tumor protein D54 isoform X4 (XP_020933264.1) in Sus scrofa

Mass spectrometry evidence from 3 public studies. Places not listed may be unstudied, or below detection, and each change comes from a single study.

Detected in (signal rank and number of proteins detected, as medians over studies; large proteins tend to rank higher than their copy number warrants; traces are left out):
  muscle satellite cells	no. 940 of 2700 (1 study)
  skeletal muscle	no. 1200 of 2100 (1 study)

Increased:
  DMD exon 52 deletion vs wild type, younger than 1 week, in skeletal muscle of domestic pigs: 1.6x (n=4)